## Homo sapiens IGKV1-16 (Immunoglobulin kappa variable 1-16) [P04430]

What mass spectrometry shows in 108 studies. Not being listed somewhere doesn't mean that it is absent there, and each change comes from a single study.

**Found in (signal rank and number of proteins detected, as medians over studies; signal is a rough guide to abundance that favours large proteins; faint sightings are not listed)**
blood — #30 of 950 (1 study)
surgical drain fluid — #270 of 1700 (1 study)
follicular fluid — #210 of 980 (1 study)
blood plasma (Homo sapiens with Severe acute respiratory syndrome coronavirus 2) — #120 of 290 (1 study)
dermal interstitial fluid — #170 of 480 (1 study)
blood serum — #180 of 400 (14 studies, middle half 160 to 210)
blood plasma — #180 of 370 (47 studies, middle half 160 to 210)
aqueous humor — #390 of 1500 (2 studies, 360 to 410)
drain fluid — #400 of 1500 (1 study)
amniotic fluid — #440 of 1700 (2 studies, 430 to 450)
bronchoalveolar lavage fluid (Homo sapiens with Severe acute respiratory syndrome coronavirus 2) — #350 of 720 (1 study)
saliva — #380 of 860 (4 studies, 200 to 680)
cerebrospinal fluid — #470 of 1000 (11 studies, middle half 300 to 550)
tear fluid — #880 of 2700 (4 studies, 290 to 1100)
bronchoalveolar lavage fluid — #660 of 1400 (2 studies, 630 to 680)
wound fluid — #510 of 750 (1 study)
urine — #910 of 2000 (3 studies, 440 to 1200)
ocular surface — #880 of 1600 (1 study)
gingival crevicular fluid (Homo sapiens with microbial community) — #1100 of 2500 (1 study)
aortic valve — #1500 of 3800 (1 study)
sonicate fluid — #1100 of 1900 (2 studies, 540 to 1600)
femoral artery — #2000 of 3600 (1 study)
myocardium — #2800 of 6000 (1 study)
liver metastasis — #3700 of 7000 (1 study)
colorectal tumor — #6100 of 10000 (1 study)

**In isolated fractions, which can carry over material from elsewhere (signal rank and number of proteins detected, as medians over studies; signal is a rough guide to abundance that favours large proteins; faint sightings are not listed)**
blood plasma, extracellular vesicles — #110 of 780 (4 studies, 65 to 190)
urine, extracellular vesicles — #410 of 2800 (2 studies, 260 to 560)
ascites, extracellular vesicles — #440 of 1500 (1 study)

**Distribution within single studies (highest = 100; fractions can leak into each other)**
fractions of blood plasma: whole 100, extracellular vesicles 90, depleted of abundant proteins 3

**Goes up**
prevalent TB vs controls [serum extracellular vesicles from healthy adult volunteers in a TB risk study]: 1.7-fold (n=16)
prevalent tuberculosis vs controls [extracellular vesicles isolated from human serum]: 1.7-fold (n=16)
non-peripartum cardiomyopathy vs healthy donors [left ventricular myocardium of adult women]: 2.1-fold (n=4)
CKD stage 5 vs healthy controls [urine of adult people]: 2.8-fold (n=6)
CKD stage 5 vs CKD stage 1 [urine of adult people]: 2.7-fold (n=9)
reconditioning with whole blood vs decellularized [tissue-engineered human veins]: 16-fold (n=15)

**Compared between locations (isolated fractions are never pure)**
EV-rich SEC fraction vs bulk protein SEC fraction [Homo sapiens ascites]: 2.7-fold lower (n=12)